## Alpha-1,2-mannosidase (BT_2199) in Bacteroides thetaiotaomicron

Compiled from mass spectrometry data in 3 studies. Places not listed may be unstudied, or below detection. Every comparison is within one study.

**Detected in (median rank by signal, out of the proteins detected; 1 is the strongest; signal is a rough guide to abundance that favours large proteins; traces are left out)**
  cultured cells	no. 1400 of 2200 (1 study)

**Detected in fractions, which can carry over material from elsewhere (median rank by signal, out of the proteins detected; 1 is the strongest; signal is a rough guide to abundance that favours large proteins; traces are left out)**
  cultured cells, membranes	no. 670 of 3200 (1 study)

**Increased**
  Bacteroides thetaiotaomicron VPI-5482 cultures in minimal medium; yeast protein vs glucose as sole carbon source: 19× (n=3)

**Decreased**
  Bacteroides thetaiotaomicron VPI-5482 cultures in minimal medium; egg-white protein vs yeast protein as sole carbon source: 14× (n=4)